== Neurospora crassa eth-1 (S-adenosylmethionine synthase) ==

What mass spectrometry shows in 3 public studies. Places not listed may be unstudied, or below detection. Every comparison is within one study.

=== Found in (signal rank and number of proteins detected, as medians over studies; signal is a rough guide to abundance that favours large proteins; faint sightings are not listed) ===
- mycelium; rank 76 of 3600 (1 study)
- cultured cells; rank 74 of 3200 (2 studies, 67 to 80)
- conidia; rank 540 of 3600 (1 study)